**APZ42_028078, Putative Na/H exchange regulatory cofactor NHE-RF1 in Daphnia magna**

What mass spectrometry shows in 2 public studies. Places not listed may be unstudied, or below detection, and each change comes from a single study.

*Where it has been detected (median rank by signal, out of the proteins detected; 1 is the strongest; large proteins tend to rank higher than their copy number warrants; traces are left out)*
- gut — no. 770 of 5000 (1 study)
- whole organism — no. 1200 of 2300 (1 study)
- whole body — no. 1800 of 4400 (1 study)